Title: HexCer 20:1;O2/24:0;O

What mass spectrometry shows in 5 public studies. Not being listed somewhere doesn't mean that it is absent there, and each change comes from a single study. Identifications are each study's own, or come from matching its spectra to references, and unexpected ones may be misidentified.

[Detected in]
- jejunum lumen (Homo sapiens); 1 study
- intestinal lumen (Homo sapiens); 1 study
- stool (Homo sapiens); 1 study
- brain (Mus musculus); 1 study
- small intestine (Mus musculus); 1 study
- liver (Mus musculus); 1 study

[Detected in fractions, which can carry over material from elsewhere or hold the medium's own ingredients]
- skeletal muscle, mitochondria (Mus musculus); 1 study